Os04g0663300 (OSJNBa0084K01.16 protein) in Oryza sativa [A0A0P0WG29]

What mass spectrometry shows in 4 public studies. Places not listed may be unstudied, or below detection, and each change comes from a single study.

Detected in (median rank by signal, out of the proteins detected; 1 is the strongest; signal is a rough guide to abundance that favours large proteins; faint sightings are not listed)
cultured cells — rank 1200 of 1900 (1 study)
leaf — rank 2700 of 7500 (3 studies, 2400 to 3100)
seed — rank 3600 of 6000 (1 study)